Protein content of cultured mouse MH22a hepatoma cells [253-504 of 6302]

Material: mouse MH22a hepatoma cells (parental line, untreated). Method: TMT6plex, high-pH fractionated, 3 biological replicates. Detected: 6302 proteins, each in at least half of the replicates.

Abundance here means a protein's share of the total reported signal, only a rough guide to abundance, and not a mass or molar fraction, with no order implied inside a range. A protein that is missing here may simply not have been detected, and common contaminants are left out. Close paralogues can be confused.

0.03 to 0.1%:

| symbol | protein id | protein name |
| --- | --- | --- |
| Abcf1 | Q6P542 | ATP-binding cassette sub-family F member 1 |
| Acaca | Q5SWU9 | Acetyl-CoA carboxylase 1 |
| Aco1 | P28271 | Cytoplasmic aconitate hydratase |
| Actr3 | Q3ULF7 | Actin-related protein 3 |
| Adsl | P54822 | Adenylosuccinate lyase |
| Akap13 | A0A140LJJ5 | A-kinase anchor protein 13 |
| Ankfy1 | Q810B6 | Rabankyrin-5 |
| Anxa3 | O35639 | Annexin A3 |
| Anxa6 | F8WIT2 | Annexin |
| Anxa7 | Q07076 | Annexin A7 |
| Aqr | Q8CFQ3 | RNA helicase aquarius |
| Arglu1 | Q3UL36 | Arginine and glutamate-rich protein 1 |
| Atad3a | Q925I1 | ATPase family AAA domain-containing protein 3A |
| Atic | Q9CWJ9 | Bifunctional purine biosynthesis protein ATIC |
| Atp1a1 | Q8VDN2 | Sodium/potassium-transporting ATPase subunit alpha-1 |
| Atp2a2 | J3KMM5 | Calcium-transporting ATPase |
| Atp2b1 | G5E829 | Plasma membrane calcium-transporting ATPase 1 |
| Atp5c1 | A2AKU9 | ATP synthase subunit gamma |
| Atxn2 | E9QM77 | Ataxin-2 |
| Atxn2l | Q7TQH0 | Ataxin-2-like protein |
| Bag6 | Q3UF95 | Large proline-rich protein BAG6 |
| Bod1l | E9Q6J5 | Biorientation of chromosomes in cell division protein 1-like 1 |
| Calu | Q6XLQ8 | Calumenin |
| Capn2 | O08529 | Calpain-2 catalytic subunit |
| Capzb | P47757 | F-actin-capping protein subunit beta |
| Cars1 | Q9ER72 | Cysteine--tRNA ligase, cytoplasmic |
| Cat | P24270 | Catalase |
| Cdc37 | Q61081 | Hsp90 co-chaperone Cdc37 |
| Cdc42bpb | Q7TT50 | Serine/threonine-protein kinase MRCK beta |
| Cdc5l | Q3UCF2 | Cell division cycle 5-like protein |
| Cenpf | E9Q3P4 | Protein Cenpf |
| Cep170 | H7BX26 | Centrosomal protein of 170 kDa |
| Cgn | D3YUW7 | Cingulin |
| Cip2a | D3Z7B5 | Protein C330027C09Rik |
| Ckap4 | Q8BMK4 | Cytoskeleton-associated protein 4 |
| Copb1 | Q9JIF7 | Coatomer subunit beta |
| Copb2 | O55029 | Coatomer subunit beta' |
| Cops2 | P61202 | COP9 signalosome complex subunit 2 |
| Coro1c | Q9WUM4 | Coronin-1C |
| Cpsf1 | Q9EPU4 | Cleavage and polyadenylation specificity factor subunit 1 |
| Csde1 | Q3U1S6 | Cold shock domain-containing protein E1 |
| Ctr9 | Q62018 | RNA polymerase-associated protein CTR9 homolog |
| Cul1 | Q9WTX6 | Cullin-1 |
| Cyfip1 | Q7TMB8 | Cytoplasmic FMR1-interacting protein 1 |
| Dbnl | Q62418 | Drebrin-like protein |
| Dctn1 | E9Q3M3 | Dynactin subunit 1 |
| Ddost | O54734 | Dolichyl-diphosphooligosaccharide--protein glycosyltransferase 48 kDa subunit |
| Ddx1 | Q91VR5 | ATP-dependent RNA helicase DDX1 |
| Ddx18 | B2RUM8 | ATP-dependent RNA helicase DDX18 |
| Ddx54 | Q8K4L0 | ATP-dependent RNA helicase DDX54 |
| Dhx29 | Q6PGC1 | ATP-dependent RNA helicase DHX29 |
| Dld | O08749 | Dihydrolipoyl dehydrogenase, mitochondrial |
| Dnajc13 | G3X922 | DnaJ heat shock protein family (Hsp40) member C13 |
| Dnm1l | Q8K1M6 | Dynamin-1-like protein |
| Dock7 | A0A0U1RNK7 | Dedicator of cytokinesis protein 7 |
| Dst | Q91ZU6 | Dystonin |
| Ecpas | Q6PDI5 | Proteasome adapter and scaffold protein ECM29 |
| Eef1d | A0A0R4J1L2 | Elongation factor 1-delta |
| Eftud2 | O08810 | 116 kDa U5 small nuclear ribonucleoprotein component |
| Eif3d | O70194 | Eukaryotic translation initiation factor 3 subunit D |
| Eif3l | Q8QZY1 | Eukaryotic translation initiation factor 3 subunit L |
| Eif4g2 | G3XA17 | Eukaryotic translation initiation factor 4 gamma 2 |
| Eif4g3 | A0A0N4SVL0 | Eukaryotic translation initiation factor 4 gamma 3 |
| Eif4h | Q9WUK2 | Eukaryotic translation initiation factor 4H |
| Eml4 | F8WJ93 | Echinoderm microtubule-associated protein-like 4 |
| Eno3 | P21550 | Beta-enolase |
| Ermp1 | Q3UVK0 | Endoplasmic reticulum metallopeptidase 1 |
| Ero1a | Q4FK57 | ERO1-like protein alpha |
| Etfa | Q99LC5 | Electron transfer flavoprotein subunit alpha, mitochondrial |
| Ezr | P26040 | Ezrin |
| Farsb | Q9WUA2 | Phenylalanine--tRNA ligase beta subunit |
| Ftsj3 | Q9DBE9 | pre-rRNA 2'-O-ribose RNA methyltransferase FTSJ3 |
| Fubp3 | A2AJ71 | Protein Fubp3 |
| Gbf1 | Q6A099 | MKIAA0248 protein |
| Gemin5 | A2AFQ9 | Gem-associated protein 5 |
| Glud1 | P26443 | Glutamate dehydrogenase 1, mitochondrial |
| Gmps | B2RRH9 | GMP synthase [glutamine-hydrolyzing] |
| Gnl3 | Q8CI11 | Guanine nucleotide-binding protein-like 3 |
| Golgb1 | E9PVZ8 | Protein Golgb1 |
| Got1 | P05201 | Aspartate aminotransferase, cytoplasmic |
| Got2 | P05202 | Aspartate aminotransferase, mitochondrial |
| Gtf2i | Q3UHU8 | General transcription factor II-I |
| Gtpbp4 | Q99ME9 | GTP-binding protein 4 |
| Hectd1 | F8WIE5 | E3 ubiquitin-protein ligase HECTD1 |
| Helb | Q6NVF4 | DNA helicase B |
| Herc1 | E9PZP8 | Protein Herc1 |
| Hip1 | Q8VD75 | Huntingtin-interacting protein 1 |
| Hk1 | G3UVV4 | Hexokinase 1, isoform CRA_f |
| Hnrnpa1 | P49312 | Heterogeneous nuclear ribonucleoprotein A1 |
| Hnrnpa3 | A2AL12 | Heterogeneous nuclear ribonucleoprotein A3 |
| Hnrnpc | Q9Z204 | Heterogeneous nuclear ribonucleoproteins C1/C2 |
| Hnrnpd | G5E8G0 | Heterogeneous nuclear ribonucleoprotein D, isoform CRA_b |
| Hnrnpul1 | Q8VDM6 | Heterogeneous nuclear ribonucleoprotein U-like protein 1 |
| Hp1bp3 | Q3TEA8 | Heterochromatin protein 1-binding protein 3 |
| Hspa2 | P17156 | Heat shock-related 70 kDa protein 2 |
| Htt | G3X9H5 | Huntingtin |
| Ide | F6RPJ9 | Insulin-degrading enzyme |
| Idh3a | Q9D6R2 | Isocitrate dehydrogenase [NAD] subunit alpha, mitochondrial |
| Impdh2 | P24547 | Inosine-5'-monophosphate dehydrogenase 2 |
| Inppl1 | Q6P549 | Phosphatidylinositol 3,4,5-trisphosphate 5-phosphatase 2 |
| Ipo7 | Q9EPL8 | Importin-7 |
| Kdm3a | Q6PCM1 | Lysine-specific demethylase 3A |
| Khdrbs1 | Q60749 | KH domain-containing, RNA-binding, signal transduction-associated protein 1 |
| Kif15 | Q6P9L6 | Kinesin-like protein KIF15 |
| Lamb1 | E9QN70 | Laminin subunit beta-1 |
| Lamc1 | F8VQJ3 | Laminin subunit gamma-1 |
| Larp1 | Q6ZQ58 | La-related protein 1 |
| Lars1 | Q8BMJ2 | Leucine--tRNA ligase, cytoplasmic |
| Lbr | Q3U9G9 | Delta(14)-sterol reductase LBR |
| Lmo7 | E9PYF4 | Protein Lmo7 |
| Lrba | E9Q3Y4 | Lipopolysaccharide-responsive and beige-like anchor protein |
| Lrp1 | A0A0R4J0I9 | Low density lipoprotein receptor-related protein 1 |
| Lrrc40 | A0A0R4J0W6 | Leucine rich repeat containing 40, isoform CRA_a |
| Lrrfip1 | A0A087WPT0 | Leucine-rich repeat flightless-interacting protein 1 |
| Mad1l1 | Q9WTX8 | Mitotic spindle assembly checkpoint protein MAD1 |
| Mars | E9QB02 | Methionine--tRNA ligase, cytoplasmic |
| Matr3 | Q5BL18 | Matrin 3 |
| Mcm2 | P97310 | DNA replication licensing factor MCM2 |
| Mdh1 | P14152 | Malate dehydrogenase, cytoplasmic |
| Metap2 | O08663 | Methionine aminopeptidase 2 |
| Msh2 | P43247 | DNA mismatch repair protein Msh2 |
| Msh6 | P54276 | DNA mismatch repair protein Msh6 |
| Mta1 | F8WHY8 | Metastasis-associated protein MTA1 |
| Mtor | Q9JLN9 | Serine/threonine-protein kinase mTOR |
| Mtrex | Q9CZU3 | Exosome RNA helicase MTR4 |
| Myef2 | A2ATP6 | Myelin expression factor 2 |
| Myo1c | Q9WTI7 | Unconventional myosin-Ic |
| Myof | E9Q390 | Myoferlin |
| Nampt | Q99KQ4 | Nicotinamide phosphoribosyltransferase |
| Nars1 | Q8BP47 | Asparagine--tRNA ligase, cytoplasmic |
| Nat10 | Q8K224 | RNA cytidine acetyltransferase |
| Ndufs1 | Q91VD9 | NADH-ubiquinone oxidoreductase 75 kDa subunit, mitochondrial |
| Nedd4 | B2RSC8 | E3 ubiquitin-protein ligase NEDD4 |
| Nedd4l | E9PXB7 | E3 ubiquitin-protein ligase NEDD4-like |
| Nemf | Q8CCP0 | Ribosome quality control complex subunit NEMF |
| Niban2 | Q8R1F1 | Protein Niban 2 |
| Nipbl | Q6KCD5 | Nipped-B-like protein |
| Nom1 | Q3UFM5 | Nucleolar MIF4G domain-containing protein 1 |
| Nomo1 | Q6GQT9 | BOS complex subunit NOMO1 |
| Nop2 | E9QN31 | Probable 28S rRNA (cytosine-C(5))-methyltransferase |
| Npm1 | Q5SQB0 | Nucleophosmin |
| Nsf | P46460 | Vesicle-fusing ATPase |
| Nub1 | A0A0G2JGQ4 | NEDD8 ultimate buster 1 |
| Nudc | O35685 | Nuclear migration protein nudC |
| Nup153 | E9Q3G8 | Nuclear pore complex protein Nup153 |
| Nup155 | Q99P88 | Nuclear pore complex protein Nup155 |
| Nup210 | A0A0R4J1I6 | Nuclear pore membrane glycoprotein 210 |
| Nup214 | Q80U93 | Nuclear pore complex protein Nup214 |
| Nup98 | Q6PFD9 | Nuclear pore complex protein Nup98-Nup96 |
| Nvl | Q9DBY8 | Nuclear valosin-containing protein-like |
| Pa2g4 | P50580 | Proliferation-associated protein 2G4 |
| Pabpc1 | P29341 | Polyadenylate-binding protein 1 |
| Pbrm1 | D3Z1N4 | Protein polybromo-1 |
| Pcx | E9QPD7 | Pyruvate carboxylase |
| Pdia6 | Q922R8 | Protein disulfide-isomerase A6 |
| Pds5a | E9QPI5 | Sister chromatid cohesion protein PDS5 homolog A |
| Pds5b | F8WHU5 | Sister chromatid cohesion protein PDS5 homolog B |
| Pfas | Q5SUR0 | Phosphoribosylformylglycinamidine synthase |
| Phb1 | P67778 | Prohibitin 1 |
| Phldb2 | Q8K1N2 | Pleckstrin homology-like domain family B member 2 |
| Pola1 | P33609 | DNA polymerase alpha catalytic subunit |
| Pold1 | P52431 | DNA polymerase delta catalytic subunit |
| Ppfibp1 | F6S1C4 | Liprin-beta-1 |
| Ppib | P24369 | Peptidyl-prolyl cis-trans isomerase B |
| Prep | Q543B9 | Prolyl endopeptidase |
| Prmt5 | Q8CIG8 | Protein arginine N-methyltransferase 5 |
| Psip1 | A2BI12 | PC4 and SFRS1-interacting protein |
| Psma3 | O70435 | Proteasome subunit alpha type-3 |
| Psma4 | Q9R1P0 | Proteasome subunit alpha type-4 |
| Psmc3 | O88685 | 26S proteasome regulatory subunit 6A |
| Psmc5 | P62196 | 26S proteasome regulatory subunit 8 |
| Psmd11 | Q5BKQ9 | 26S proteasome non-ATPase regulatory subunit 11 |
| Psmd2 | Q3TKV1 | 26S proteasome non-ATPase regulatory subunit 2 |
| Psmd6 | Q99JI4 | 26S proteasome non-ATPase regulatory subunit 6 |
| Ptgs1 | P22437 | Prostaglandin G/H synthase 1 |
| Ptk2 | P34152 | Focal adhesion kinase 1 |
| Ptpn23 | Q6PB44 | Tyrosine-protein phosphatase non-receptor type 23 |
| Puf60 | Q3UEB3 | Poly(U)-binding-splicing factor PUF60 |
| Pus7 | Q91VU7 | Pseudouridylate synthase 7 homolog |
| Pygb | Q8CI94 | Glycogen phosphorylase, brain form |
| Qars1 | Q8BML9 | Glutamine--tRNA ligase |
| Rai14 | Q9EP71 | Ankycorbin |
| Rangap1 | P46061 | Ran GTPase-activating protein 1 |
| Rbbp6 | P97868 | E3 ubiquitin-protein ligase RBBP6 |
| Rbm14 | Q8C2Q3 | RNA-binding protein 14 |
| Rbm25 | B2RY56 | RNA-binding protein 25 |
| Rbm28 | Q8CGC6 | RNA-binding protein 28 |
| Rdx | P26043 | Radixin |
| Rpl10 | I7HLV2 | 60S ribosomal protein L10 |
| Rpl12 | P35979 | Large ribosomal subunit protein uL11 |
| Rpl13a | P19253 | Large ribosomal subunit protein uL13 |
| Rpl28 | P41105 | Large ribosomal subunit protein eL28 |
| Rpl3 | P27659 | Large ribosomal subunit protein uL3 |
| Rpl37 | Q9D823 | Large ribosomal subunit protein eL37 |
| Rpl7 | P14148 | Large ribosomal subunit protein uL30 |
| Rps19 | Q9CZX8 | Small ribosomal subunit protein eS19 |
| Rps3a | P97351 | Small ribosomal subunit protein eS1 |
| Rps8 | P62242 | Small ribosomal subunit protein eS8 |
| Rrm1 | P07742 | Ribonucleoside-diphosphate reductase large subunit |
| Samhd1 | Q60710 | Deoxynucleoside triphosphate triphosphohydrolase SAMHD1 |
| Sars | Q8C483 | Serine--tRNA ligase, cytoplasmic |
| Sbds | P70122 | Ribosome maturation protein SBDS |
| Sdha | Q8K2B3 | Succinate dehydrogenase [ubiquinone] flavoprotein subunit, mitochondrial |
| Sec23ip | G3X928 | SEC23-interacting protein |
| Sec31a | Q3UPL0 | Protein transport protein Sec31A |
| Septin9 | Q80UG5 | Septin-9 |
| Sf3a1 | Q8K4Z5 | Splicing factor 3A subunit 1 |
| Sf3b1 | G5E866 | Splicing factor 3B subunit 1 |
| Sf3b3 | Q921M3 | Splicing factor 3B subunit 3 |
| Sh3bp4 | Q921I6 | SH3 domain-binding protein 4 |
| Skic3 | F8VPK0 | Superkiller complex protein 3 |
| Skt | A2AQ25 | Sickle tail protein |
| Slc25a3 | G5E902 | MCG10343, isoform CRA_b |
| Smarcc1 | P97496 | SWI/SNF complex subunit SMARCC1 |
| Snrnp70 | Q62376 | U1 small nuclear ribonucleoprotein 70 kDa |
| Sod1 | P08228 | Superoxide dismutase [Cu-Zn] |
| Srrt | Q99MR6 | Serrate RNA effector molecule homolog |
| Srsf2 | Q62093 | Serine/arginine-rich splicing factor 2 |
| Srsf6 | Q3TWW8 | Serine/arginine-rich splicing factor 6 |
| St13 | Q99L47 | Hsc70-interacting protein |
| Supt6h | Q62383 | Transcription elongation factor SPT6 |
| Syncrip | G3V018 | Heterogeneous nuclear ribonucleoprotein Q |
| Tars1 | Q9D0R2 | Threonine--tRNA ligase 1, cytoplasmic |
| Tcerg1 | Q8CGF7 | Transcription elongation regulator 1 |
| Thoc1 | Q8R3N6 | THO complex subunit 1 |
| Thoc2 | B1AZI6 | THO complex subunit 2 |
| Timm44 | O35857 | Mitochondrial import inner membrane translocase subunit TIM44 |
| Tmpo | Q61029 | Lamina-associated polypeptide 2, isoforms beta/delta/epsilon/gamma |
| Tp53bp1 | P70399 | TP53-binding protein 1 |
| Trap1 | Q9CQN1 | Heat shock protein 75 kDa, mitochondrial |
| Trim28 | Q62318 | Transcription intermediary factor 1-beta |
| Trip11 | E9Q512 | Protein Trip11 |
| Trrap | E9QLK7 | Transformation/transcription domain-associated protein |
| Txnrd1 | Q9JMH6 | Thioredoxin reductase 1, cytoplasmic |
| Uba2 | Q9Z1F9 | SUMO-activating enzyme subunit 2 |
| Ubap2l | A0A0G2JDV6 | Ubiquitin associated protein 2-like, isoform CRA_g |
| Ube2o | Q6ZPJ3 | (E3-independent) E2 ubiquitin-conjugating enzyme UBE2O |
| Ubr2 | Q6WKZ8 | E3 ubiquitin-protein ligase UBR2 |
| Uggt1 | Q6P5E4 | UDP-glucose:glycoprotein glucosyltransferase 1 |
| Upf1 | Q9EPU0 | Regulator of nonsense transcripts 1 |
| Uso1 | Q9Z1Z0 | General vesicular transport factor p115 |
| Usp14 | Q9JMA1 | Ubiquitin carboxyl-terminal hydrolase 14 |
| Usp39 | Q3TIX9 | Ubiquitin carboxyl-terminal hydrolase 39 |
| Utp20 | E9QK83 | Small subunit processome component 20 homolog |
| Wdhd1 | A0A0R4J1F8 | WD repeat and HMG-box DNA-binding protein 1 |
| Wdr1 | O88342 | WD repeat-containing protein 1 |
| Wnk1 | P83741 | Serine/threonine-protein kinase WNK1 |
| Xpo1 | Q6P5F9 | Exportin-1 |
| Ywhaz | P63101 | 14-3-3 protein zeta/delta |
| Zc3h15 | Q3TIV5 | Zinc finger CCCH domain-containing protein 15 |
| Zc3hav1 | D3Z5I1 | Zinc finger CCCH-type antiviral protein 1 |
| Zfr | O88532 | Zinc finger RNA-binding protein |